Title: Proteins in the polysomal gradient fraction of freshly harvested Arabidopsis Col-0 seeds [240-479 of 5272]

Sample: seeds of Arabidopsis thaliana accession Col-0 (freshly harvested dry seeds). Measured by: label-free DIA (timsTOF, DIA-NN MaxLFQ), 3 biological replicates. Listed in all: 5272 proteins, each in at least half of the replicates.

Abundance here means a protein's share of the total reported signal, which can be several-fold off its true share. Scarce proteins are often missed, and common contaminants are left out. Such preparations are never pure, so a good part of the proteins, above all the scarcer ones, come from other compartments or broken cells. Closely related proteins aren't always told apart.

AT1G27990 protein (At1g27990) [Q9C7F4]: 0.064%; Beta-glucosidase 44 (BGLU44) [Q9LV33]: 0.064%, usual location: secreted; Late embryogenesis abundant protein 32 (ECP31) [Q9LJ95]: 0.063%, usual location: cytoplasm and nucleus; Eukaryotic translation initiation factor 5A-2 (ELF5A-2) [Q93VP3]: 0.063%, usual location: cytoplasm and nucleus; Large ribosomal subunit protein eL36z (RPL36A/RPL36B) [O80929]: 0.063%; Large ribosomal subunit protein eL19z (RPL19B) [Q9LUQ6]: 0.063%; Large ribosomal subunit protein eL43y (RPL37AC) [Q8RXU5]: 0.063%; UPF0540 protein At1g62080 (At1g62080) [O04575]: 0.063%; 2-methyl-6-phytyl-1,4-hydroquinone methyltransferase, chloroplastic (VTE3) [Q9LY74]: 0.062%, usual location: plastid and chloroplast; Dynamin-2B (DRP2B) [Q9LQ55]: 0.062%, usual location: cytoplasm and cytoskeleton; Small ribosomal subunit protein eS19x (RPS19C/RPS19B/RPS19A) [Q9FNP8]: 0.061%; Glyceraldehyde-3-phosphate dehydrogenase GAPA1, chloroplastic (GAPA1/GAPA2) [P25856]: 0.061%, usual location: plastid and chloroplast; Catalase-2 (CAT2) [P25819]: 0.061%, usual location: cytoplasm and cytosol; Bifunctional inhibitor/lipid-transfer protein/seed storage 2S albumin superfamily protein (MXA21.17) [Q9FF39]: 0.061%; NAD(P)-linked oxidoreductase superfamily protein (At5g01670) [F4K9G7]: 0.06%; Isoflavone reductase homolog P3 (At1g75280) [P52577]: 0.06%, usual location: cytoplasm; Heat shock protein 90-1 (HSP90-1) [P27323]: 0.06%, usual location: cytoplasm; Probable mitochondrial-processing peptidase subunit beta, mitochondrial (MPPbeta) [Q42290]: 0.059%, usual location: mitochondrion; Nudix hydrolase 3 (NUDT3) [Q8L831]: 0.059%.
26S proteasome regulatory subunit 6A homolog A (RPT5A) [Q9SEI2]: 0.059%, usual location: cytoplasm and nucleus; Large ribosomal subunit protein eL30x (RPL30C) [Q9LSA3]: 0.059%; AT5g10730/MAJ23_90 (MAJ23.90) [Q93VH5]: 0.059%; Nucleoside diphosphate kinase 1 (NDK1) [P39207]: 0.058%, usual location: peroxisome and nucleus; BTB/POZ domain protein (At3g19920) [A0A1I9LLD2]: 0.058%; Embryo-specific protein ATS3B (ATS3B) [Q6NPM5]: 0.058%, usual location: secreted; Transmembrane 9 superfamily member 1 (TMN1) [Q940G0]: 0.058%, usual location: endosome membrane and Golgi; Ras-related protein RABD2b (RABD2B/RABD2C) [Q9FPJ4]: 0.058%, usual location: Golgi; V-type proton ATPase catalytic subunit A (VHA-A) [O23654]: 0.058%, usual location: vacuole; Isocitrate lyase (ICL) [P28297]: 0.057%, usual location: glyoxysome; Endoplasmin homolog (HSP90-7) [Q9STX5]: 0.057%, usual location: endoplasmic reticulum; Histone H2B.2 (At1g08170) [Q9SGE3]: 0.057%, usual location: nucleus and chromosome; NADH dehydrogenase [ubiquinone] iron-sulfur protein 1, mitochondrial (EMB1467) [Q9FGI6]: 0.056%, usual location: mitochondrion; Peptidyl-prolyl cis-trans isomerase CYP19-1 (CYP19-1) [Q38900]: 0.056%, usual location: cytoplasm; Malate synthase (MLS) [Q9LZC3]: 0.055%, usual location: glyoxysome; Protein disulfide-isomerase like 2-1 (PDIL2-1) [O22263]: 0.055%, usual location: endoplasmic reticulum; Secretory carrier-associated membrane protein 3 (SCAMP3) [Q9M5P2]: 0.055%, usual location: cell membrane and cytoplasmic vesicle; WAS/WASL-interacting family protein (At1g55160) [F4HYQ1]: 0.055%; Phosphoglycerate kinase 2, chloroplastic (At1g56190/PGK1) [P50318]: 0.054%, usual location: plastid and chloroplast.
Glycine-rich protein family (At2g05580) [Q9SL09]: 0.054%; Actin-11 (ACT11) [P53496]: 0.054%, usual location: cytoplasm and cytoskeleton; Protein CURVATURE THYLAKOID 1A, chloroplastic (CURT1A) [O04616]: 0.054%, usual location: plastid and chloroplast; Synaptotagmin-1 (SYT1) [Q9SKR2]: 0.054%, usual location: cell membrane and endosome membrane; 26S proteasome regulatory subunit 6B homolog (RPT3) [Q9SEI4]: 0.054%, usual location: cytoplasm and nucleus; Transmembrane protein (PRCE3) [Q9FHB8]: 0.054%; Vacuolar-sorting receptor 3 (VSR3/VSR4) [O80977]: 0.054%, usual location: membrane and Golgi; At1g16880 (F6I1.15) [Q9FE54]: 0.054%; Large ribosomal subunit protein eL28y (RPL28C) [Q9M0E2]: 0.053%; Late embryogenesis abundant protein 31 (RAB28) [Q9LJ97]: 0.053%, usual location: nucleus and nucleolus; Tubulin beta-1 chain (TUBB1/TUBB4/TUBB5/…) [P12411]: 0.053%, usual location: cytoplasm and cytoskeleton; Transmembrane 9 superfamily member 2 (TMN2/TMN3) [Q940S0]: 0.053%, usual location: endosome membrane and Golgi; Elongation factor 2 (LOS1) [Q9ASR1]: 0.053%, usual location: cytoplasm; Heat shock 70 kDa protein 10, mitochondrial (HSP70-10) [Q9LDZ0]: 0.053%, usual location: mitochondrion; Protein disulfide isomerase-like 1-2 (PDIL1-2) [Q9SRG3]: 0.052%, usual location: endoplasmic reticulum; Elongation factor 1-beta 2 (At5g19510) [Q9SCX3]: 0.052%; Sucrose synthase 3 (SUS3) [Q9M111]: 0.052%; At1g14950/F10B6_18 (MLP1) [Q39132]: 0.052%; Patched family protein (ATNPC1-2) [F4JTN1]: 0.052%.
Elongation factor Tu, chloroplastic (TUFA) [P17745]: 0.052%, usual location: plastid and chloroplast; Reticulon-like protein B1 (RTNLB1) [Q9SUR3]: 0.052%, found in 2 of 3, usual location: endoplasmic reticulum and cell membrane; Small ribosomal subunit protein uS17y (RPS11B/RPS11A/RPS11C) [O65569]: 0.052%, usual location: cytoplasm; Catalase-3 (CAT3) [Q42547]: 0.052%, usual location: peroxisome; AT3g10020/T22K18_16 (T22K18.16) [Q9SR67]: 0.052%; Major latex protein type3 (MLP3) [Q39133]: 0.052%; Xylose isomerase (XYLA) [Q9FKK7]: 0.05%; Large ribosomal subunit protein P3y (RPP3B) [Q9LVC9]: 0.05%; Early nodulin-like protein 2 (ENODL2) [Q9T076]: 0.05%, usual location: cell membrane; HSR201-like protein (dl3740c) [O23392]: 0.049%; Transmembrane emp24 domain-containing protein p24beta3 (At3g22845) [Q9LIL4]: 0.049%, usual location: Golgi; Large ribosomal subunit protein eL27x (RPL27C) [P51419]: 0.049%; Inner membrane localized protein (At1g42960) [Q9C7S3]: 0.049%; Large ribosomal subunit protein eL31z (RPL31A/RPL31B) [Q9SLL7]: 0.049%; Small ribosomal subunit protein eS10x (RPS10C/RPS10A) [Q9LTF2]: 0.048%, found in 2 of 3, usual location: cytoplasm; Dihydrolipoyl dehydrogenase 2, chloroplastic (LPD2) [F4JLP5]: 0.048%, usual location: plastid and chloroplast; 3-hydroxyacyl-[acyl-carrier-protein] dehydratase (At5g10160) [Q9LX13]: 0.048%; 6-phosphogluconate dehydrogenase, decarboxylating 2 (PGD2) [Q9FWA3]: 0.048%, usual location: cytoplasm and cytosol; Nucleic acid-binding, OB-fold-like protein (At1g10590) [Q9XIJ0]: 0.048%.
14-3-3-like protein GF14 upsilon (GRF5) [P42645]: 0.048%, usual location: cytoplasm and nucleus; Formate dehydrogenase, chloroplastic/mitochondrial (FDH1) [Q9S7E4]: 0.048%, usual location: mitochondrion and plastid; SEC12-like protein 2 (STL2P) [Q39221]: 0.048%, usual location: endoplasmic reticulum and Golgi; 26S proteasome regulatory subunit 6A homolog B (RPT5B/RPT5A) [O04019]: 0.047%, usual location: cytoplasm and nucleus; Probable histone H2A.4 (At5g02560) [Q9LZ46]: 0.047%, usual location: nucleus and chromosome; Glutaredoxin-C1 (GRXC1) [Q8L8T2]: 0.046%, usual location: cytoplasm; Ferritin-2, chloroplastic (FER2) [Q9SRL5]: 0.046%, usual location: plastid and chloroplast; AIG2-like protein A (AIG2LA) [Q9FIX2]: 0.046%; Amine oxidase (CUAO) [Q8L742]: 0.046%; Histone H3-like 5 (At5g65350) [Q9FKQ3]: 0.046%, usual location: nucleus and chromosome; Acetyl-CoA acetyltransferase 2 (ACCT2) [Q8S4Y1]: 0.045%, usual location: cytoplasm and peroxisome; Small ribosomal subunit protein eS30z/eS30y/eS30x (RPS30A) [P49689]: 0.045%; Actin-7 (ACT7) [P53492]: 0.045%, usual location: cytoplasm and cytoskeleton; Coatomer subunit epsilon-1 (At1g30630) [Q9SA78]: 0.045%, usual location: cytoplasm and Golgi; 11-beta-hydroxysteroid dehydrogenase-like 6 (HSD6) [Q9LUE4]: 0.045%, usual location: membrane; Small ribosomal subunit protein uS17c (RPS17) [P16180]: 0.045%, usual location: plastid and chloroplast; AT2G24420 protein (At2g24420) [Q9ZQ26]: 0.045%; Peroxiredoxin-2B (PRXIIB) [Q9XEX2]: 0.045%, usual location: cytoplasm; Heat shock 70 kDa protein 7, chloroplastic (HSP70-7/HSP70-6) [Q9LTX9]: 0.044%, usual location: plastid and chloroplast.
Tobamovirus multiplication protein 2A (TOM2A) [Q9C5W7]: 0.044%, usual location: vacuole; ATP-dependent Clp protease proteolytic subunit-related protein 1, chloroplastic (CLPR1) [Q9XJ35]: 0.044%, usual location: plastid and chloroplast; Bifunctional inhibitor/lipid-transfer protein/seed storage 2S albumin superfamily protein (MTE17.12) [Q9FJ69]: 0.044%; Pheophorbide a oxygenase, chloroplastic (PAO) [Q9FYC2]: 0.044%, usual location: plastid and chloroplast; Cytosolic isocitrate dehydrogenase [NADP] (CICDH) [Q9SRZ6]: 0.044%, usual location: cytoplasm and cytosol; Flavone 3'-O-methyltransferase 1 (OMT1) [Q9FK25]: 0.043%, usual location: cytoplasm and nucleus; Large ribosomal subunit protein eL20x (RPL18AC) [Q9LUD4]: 0.043%; At4g25580/M7J2_50 (At4g25580) [Q8RY15]: 0.043%; Probable ribose-5-phosphate isomerase 3, chloroplastic (RPI3) [Q9S726]: 0.043%, usual location: plastid and chloroplast; ATP synthase subunit gamma, mitochondrial (ATPC) [Q96250]: 0.043%, usual location: mitochondrion; Small ribosomal subunit protein uS3z (RPS3A) [Q9SIP7]: 0.043%; Cytochrome P450 98A3 (CYP98A3) [O22203]: 0.043%, usual location: membrane; Expressed protein (At2g36885) [Q8S8F1]: 0.043%; DEAD-box ATP-dependent RNA helicase 15 (RH15/RH56) [Q56XG6]: 0.042%, usual location: nucleus; Small ribosomal subunit protein eS1z (RPS3AA) [Q9CAV0]: 0.042%, usual location: cytoplasm; UDP-arabinopyranose mutase 1 (RGP1) [Q9SRT9]: 0.042%, usual location: cytoplasm and cytosol; 17.6 kDa class I heat shock protein 2 (HSP17.6B) [Q9ZW31]: 0.042%, usual location: cytoplasm; Proteasome subunit alpha type-3 (PAG1) [O23715]: 0.042%, usual location: cytoplasm and nucleus; Succinate dehydrogenase subunit 6, mitochondrial (SDH6) [Q941A6]: 0.042%, usual location: mitochondrion.
NADP-dependent glyceraldehyde-3-phosphate dehydrogenase (ALDH11A3) [Q1WIQ6]: 0.042%, usual location: cytoplasm; Sorbitol dehydrogenase (SDH) [Q9FJ95]: 0.042%, usual location: mitochondrion and cell membrane; AT3g17020/K14A17_14 (At3g17020) [Q9LSP5]: 0.042%; Rhodanese-like domain-containing protein 4, chloroplastic (STR4) [Q9M158]: 0.042%, usual location: plastid and chloroplast; Glutamine synthetase, chloroplastic/mitochondrial (GLN2) [Q43127]: 0.041%, usual location: plastid and chloroplast; 5-methyltetrahydropteroyltriglutamate--homocysteine methyltransferase 1 (MS1) [O50008]: 0.041%, usual location: cytoplasm and cytosol; Actin-2 (ACT2/ACT8) [Q96292]: 0.041%, usual location: cytoplasm and cytoskeleton; Triose phosphate/phosphate translocator TPT, chloroplastic (TPT) [Q9ZSR7]: 0.041%, usual location: plastid and chloroplast; Chaperonin 60 subunit beta 3, chloroplastic (CPN60B3/CPN60B1/CPN60B2) [C0Z361]: 0.041%, usual location: plastid and chloroplast; Large ribosomal subunit protein uL16z (RPL10A) [Q93VT9]: 0.041%, usual location: cytoplasm and nucleus; Subtilisin-like protease SBT1.7 (SBT1.7) [O65351]: 0.041%, usual location: secreted and cell wall; Pectin acetylesterase 7 (PAE7) [Q940J8]: 0.041%, usual location: secreted and cell wall; Ras-related protein RABA1e (RABA1E) [O49513]: 0.041%, found in 2 of 3, usual location: cell membrane; Coatomer subunit gamma (At4g34450) [Q0WW26]: 0.041%, usual location: cytoplasm and Golgi; AT2G34560 protein (CCP1) [B9DGC0]: 0.041%; Heat shock protein 90-4 (HSP90-4/HSP90-2) [O03986]: 0.04%, usual location: cytoplasm; Phosphoglycerate kinase 1, chloroplastic (PGK1) [Q9LD57]: 0.04%, usual location: plastid and chloroplast; 26S proteasome regulatory subunit 4 homolog A (RPT2A) [Q9SZD4]: 0.04%, usual location: cytoplasm and p-body; Probable acyl-activating enzyme 5, peroxisomal (AAE5) [Q9FFE6]: 0.04%, usual location: peroxisome.
Cytochrome c oxidase subunit 2 (COX2) [P93285]: 0.04%, usual location: mitochondrion; Glyceraldehyde-3-phosphate dehydrogenase GAPC2, cytosolic (GAPC2) [Q9FX54]: 0.04%, usual location: cytoplasm and nucleus; Mitochondrial uncoupling protein 1 (PUMP1) [O81845]: 0.039%, usual location: mitochondrion; Ubiquitin-like modifier-activating enzyme 5 (At1g05350) [O23034]: 0.039%; Probable dehydrin LEA (LEA) [Q96261]: 0.039%; Transketolase-2, chloroplastic (TKL-2) [F4IW47]: 0.039%, usual location: plastid and chloroplast; Fructose-bisphosphate aldolase 3, chloroplastic (FBA3) [Q9ZU52]: 0.039%, usual location: plastid and chloroplast; Probable protein phosphatase 2C 28 (At2g34740) [O64583]: 0.038%; O-glucosyltransferase rumi-like protein (DUF821) (At3g48980) [A0A178VAW3]: 0.038%; FG-GAP repeat-containing protein (NERD1) [F4J381]: 0.038%; Small ribosomal subunit protein uS7z (RPS5A) [Q9ZUT9]: 0.038%; Alpha-xylosidase 1 (XYL1) [Q9S7Y7]: 0.038%, usual location: secreted and cell wall; ATP-dependent 6-phosphofructokinase 2 (PFK2) [Q9FIK0]: 0.038%, usual location: cytoplasm; Coatomer subunit alpha-1 (At1g62020/At2g21390) [Q94A40]: 0.038%, usual location: cytoplasm and Golgi; T-complex protein 1 subunit theta (CCT8) [Q94K05]: 0.038%, usual location: cytoplasm; Protein CURVATURE THYLAKOID 1B, chloroplastic (CURT1B) [Q8LCA1]: 0.038%, usual location: plastid and chloroplast; Large ribosomal subunit protein uL2x (RPL8C) [Q42064]: 0.038%; rRNA 2'-O-methyltransferase fibrillarin 2 (FIB2/FIB1) [Q94AH9]: 0.037%, usual location: nucleus and nucleolus; Serine carboxypeptidase-like 17 (SCPL17) [Q9C7D6]: 0.037%, usual location: secreted.
Protein FATTY ACID EXPORT 3, chloroplastic (FAX3) [Q9ZVH7]: 0.037%, usual location: plastid and chloroplast; NADPH-dependent oxidoreductase 2-alkenal reductase (AER) [Q39172]: 0.037%, usual location: cytoplasm and nucleus; Carotenoid 9,10(9',10')-cleavage dioxygenase 1 (CCD1) [O65572]: 0.037%, usual location: cytoplasm; Copper transporter 5 (COPT5) [Q93VM8]: 0.037%, usual location: membrane; Clathrin light chain 3 (At3g51890) [F4J5M9]: 0.037%, usual location: cytoplasmic vesicle membrane and membrane; E3 ubiquitin-protein ligase (At1g33490) [Q9C803]: 0.037%; Heat shock 70 kDa protein 6, chloroplastic (HSP70-6) [Q9STW6]: 0.037%, usual location: plastid and chloroplast; Chaperone protein ClpB1 (CLPB1) [P42730]: 0.037%, usual location: cytoplasm and cytosol; Phragmoplastin DRP1A (DRP1A) [P42697]: 0.037%, usual location: cytoplasm and cytoskeleton; ATP-dependent Clp protease proteolytic subunit-related protein 3, chloroplastic (CLPR3) [Q8L770]: 0.037%, usual location: plastid and chloroplast; Serine/threonine-protein phosphatase 2A 65 kDa regulatory subunit A alpha isoform (PP2AA1) [Q38845]: 0.037%, usual location: cytoplasm and cytosol; Glutathione S-transferase U19 (GSTU19) [Q9ZRW8]: 0.037%, usual location: cytoplasm and cytosol; 3-oxo-5-alpha-steroid 4-dehydrogenase family protein (At5g16010) [Q9LFS3]: 0.037%; 17.6 kDa class I heat shock protein 3 (HSP17.6C/HSP17.4A) [P13853]: 0.036%, usual location: cytoplasm; NADH-ubiquinone oxidoreductase chain 4 (ND4) [P93313]: 0.036%, usual location: mitochondrion; Calcium-transporting ATPase 8, plasma membrane-type (ACA8) [Q9LF79]: 0.036%, usual location: cell membrane; Probable mitochondrial saccharopine dehydrogenase-like oxidoreductase At5g39410 (At5g39410) [Q8LGI2]: 0.036%, usual location: mitochondrion; Co-chaperone protein p23-1 (P23-1) [Q8L7U4]: 0.036%, usual location: cytoplasm and nucleus; Large ribosomal subunit protein uL4c (RPL4) [O50061]: 0.036%, usual location: plastid and chloroplast.
Late embryogenesis abundant (LEA) protein (AP22.17) [A0A1P8B7I6]: 0.036%; Peptidyl-prolyl cis-trans isomerase CYP18-4 (CYP18-4) [Q42406]: 0.036%, usual location: cytoplasm; Triosephosphate isomerase, cytosolic (CTIMC) [P48491]: 0.036%, usual location: cytoplasm and mitochondrion; 3-oxoacyl-[acyl-carrier-protein] synthase II, chloroplastic (KAS2) [Q9C9P4]: 0.036%, usual location: plastid and chloroplast; Ribonuclease TUDOR 1 (TSN1) [Q8VZG7]: 0.036%, usual location: cytoplasm and cytoplasmic granule; Probable metal-nicotianamine transporter YSL6 (YSL6) [Q6R3K6]: 0.035%, usual location: membrane; Small ribosomal subunit protein eS24y (RPS24B) [Q8LC83]: 0.035%; FT-interacting protein 4 (FTIP4/FTIP3) [Q9C8H3]: 0.035%, usual location: endoplasmic reticulum and cytoplasm; Aminopeptidase M1 (APM1) [Q8VZH2]: 0.035%, usual location: membrane and microsome membrane; MLP-like protein 31 (MLP31) [Q941R6]: 0.035%; Pectinesterase/pectinesterase inhibitor 3 (PME3) [O49006]: 0.035%, usual location: secreted and extracellular space; Citrate synthase 4, mitochondrial (CSY4) [P20115]: 0.035%, usual location: mitochondrion; Succinate dehydrogenase [ubiquinone] iron-sulfur subunit 3, mitochondrial (SDH2-3) [Q9FJP9]: 0.035%, usual location: mitochondrion; Cold shock domain-containing protein 3 (CSP3) [Q94C69]: 0.035%, usual location: nucleus and cytoplasm; Cytochrome P450, family 704, subfamily A, polypeptide 1 (CYP704A1) [F4IV34]: 0.035%; Histone H3.3 (HTR4/At1g75600) [P59169]: 0.035%, usual location: nucleus and chromosome; ADP,ATP carrier protein 2, chloroplastic (AATP2/AATP1) [P92935]: 0.035%, usual location: plastid and chloroplast; L-ascorbate peroxidase 3 (APX3) [Q42564]: 0.035%, usual location: peroxisome and glyoxysome membrane; Large ribosomal subunit protein uL13z (RPL13AA) [Q9SFU1]: 0.035%.
Adenosine kinase 2 (ADK2/ADK1) [Q9LZG0]: 0.035%, usual location: cytoplasm; Protochlorophyllide-dependent translocon component 52, chloroplastic (PTC52) [Q8W496]: 0.035%, usual location: plastid and chloroplast; ATP synthase protein MI25 (ATP4) [Q04613]: 0.034%, usual location: mitochondrion; Protein TIC 55, chloroplastic (TIC55) [Q9SK50]: 0.034%, usual location: plastid and chloroplast; Coatomer subunit delta (At5g05010) [Q93Y22]: 0.034%, usual location: cytoplasm and Golgi; GDP-mannose 3,5-epimerase (At5g28840) [Q93VR3]: 0.034%; Large ribosomal subunit protein uL1y (RPL10AB) [P59230]: 0.034%; At5g07330 (At5g07330) [Q9LY27]: 0.034%; 6-phosphogluconate dehydrogenase, decarboxylating 3, chloroplastic (PGD3/PGD1) [Q9FFR3]: 0.034%, usual location: plastid and chloroplast; Glutathione S-transferase DHAR1, mitochondrial (DHAR1) [Q9FWR4]: 0.033%, usual location: mitochondrion and cytoplasm; Ras-related protein RABD1 (RABD1) [Q9ZRE2]: 0.033%, usual location: Golgi; Malate dehydrogenase 1, mitochondrial (At1g53240) [Q9ZP06]: 0.033%, usual location: mitochondrion; Probable phosphoglucomutase, cytoplasmic 2 (At1g70730) [Q9SGC1]: 0.033%, usual location: cytoplasm; Delta(24)-sterol reductase (DIM) [Q39085]: 0.033%, usual location: microsome membrane; Nicalin (T22K7_10) [Q9M292]: 0.033%; aspartate-semialdehyde dehydrogenase (At1g14810) [Q8VYI4]: 0.033%; Proteasome subunit alpha type-7-B (PAD2/PAD1) [O24616]: 0.033%, usual location: cytoplasm and nucleus; Probable fructokinase-6, chloroplastic (At1g66430) [Q9C524]: 0.033%, usual location: plastid and chloroplast; Probable histone H2AXa (At1g08880/At1g54690) [O04848]: 0.033%, usual location: nucleus and chromosome.
Transmembrane 9 superfamily member 12 (TMN12) [F4JRE0]: 0.033%, usual location: endosome membrane and Golgi; NADH dehydrogenase [ubiquinone] iron-sulfur protein 3 (NAD9) [Q95748]: 0.033%, usual location: mitochondrion; FAM10 family protein At4g22670 (At4g22670) [Q93YR3]: 0.033%; Probable inactive nicotinamidase At3g16190 (At3g16190) [Q93Z51]: 0.033%; Eukaryotic translation initiation factor 5A-3 (ELF5A-3) [Q9C505]: 0.032%; Probable elongation factor 1-gamma 1 (At1g09640) [O04487]: 0.032%; Myb-like protein X (At4g33740) [Q67YL8]: 0.032%; Catalase-1 (CAT1) [Q96528]: 0.032%, usual location: cytoplasm; Uncharacterized protein At2g37660, chloroplastic (At2g37660) [O80934]: 0.032%, usual location: plastid and chloroplast; Ketose-bisphosphate aldolase class-II family protein (At1g18270) [F4IAP5]: 0.032%; Beta-galactosidase 6 (BGAL6) [Q9FFN4]: 0.032%, usual location: secreted and extracellular space; Gamma carbonic anhydrase 2, mitochondrial (GAMMACA2) [Q9C6B3]: 0.032%, usual location: mitochondrion; ER membrane protein complex subunit 4 (At5g10780) [A8MQD8]: 0.032%; Protein TIC110, chloroplastic (TIC110) [Q8LPR9]: 0.032%, usual location: plastid and chloroplast; Probable dolichyl-diphosphooligosaccharide--protein glycosyltransferase subunit 3B (OST3B) [Q9SYB5]: 0.032%, usual location: endoplasmic reticulum; AT1G76160 protein (SKS5) [Q9SGR6]: 0.032%; Proteasome subunit beta type-6 (PBA1) [Q8LD27]: 0.032%, usual location: cytoplasm and nucleus; Protein NRT1/ PTR FAMILY 7.2 (NPF7.2) [Q8GXN2]: 0.031%, usual location: cell membrane; PLC-like phosphodiesterases superfamily protein (At4g36945) [F4JQJ7]: 0.031%.
Transmembrane 9 superfamily member 3 (TMN3) [Q9ZPS7]: 0.031%, usual location: endosome membrane and Golgi; Protease Do-like 1, chloroplastic (DEGP1) [O22609]: 0.031%, usual location: plastid and chloroplast; Malate dehydrogenase, chloroplastic (At3g47520) [Q9SN86]: 0.031%, usual location: plastid and chloroplast; Biotin carboxylase, chloroplastic (CAC2) [O04983]: 0.031%, usual location: plastid and chloroplast; Probable elongation factor 1-gamma 2 (At1g57720) [Q9FVT2]: 0.031%; Pyruvate dehydrogenase E1 component subunit beta-1, mitochondrial (PDH2) [Q38799]: 0.031%, usual location: mitochondrion; Very-long-chain enoyl-CoA reductase (ECR) [Q9M2U2]: 0.031%, usual location: endoplasmic reticulum; Pyruvate dehydrogenase E1 component subunit alpha-3, chloroplastic (PDH-E1 ALPHA) [O24457]: 0.031%, usual location: plastid and chloroplast; ABC transporter C family member 14 (ABCC14) [Q9LZJ5]: 0.031%, usual location: membrane; Aldolase-type TIM barrel family protein (TRA2) [Q9LYR4]: 0.031%; 1-Cys peroxiredoxin PER1 (PER1) [O04005]: 0.031%, usual location: nucleus and cytoplasm; Protein PIN-LIKES 6 (PILS6) [Q9LZN2]: 0.031%, usual location: endoplasmic reticulum.